Title: GPX3 – Glutathione peroxidase in Felis catus

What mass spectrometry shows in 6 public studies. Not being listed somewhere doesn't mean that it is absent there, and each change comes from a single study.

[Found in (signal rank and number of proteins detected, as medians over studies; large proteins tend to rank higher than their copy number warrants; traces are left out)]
- blood serum  rank 63 of 860 (2 studies, 51 to 75)
- connective tissue  rank 100 of 1800 (1 study)
- adipose tissue  rank 200 of 350 (1 study)
- renal medulla  rank 740 of 2400 (1 study)
- renal cortex  rank 800 of 2600 (1 study)
- skeletal muscle  rank 760 of 2100 (1 study)
- oocytes  rank 2100 of 3200 (1 study)

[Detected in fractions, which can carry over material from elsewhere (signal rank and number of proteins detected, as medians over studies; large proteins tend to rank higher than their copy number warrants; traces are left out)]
- blood plasma, extracellular vesicles  rank 31 of 120 (1 study)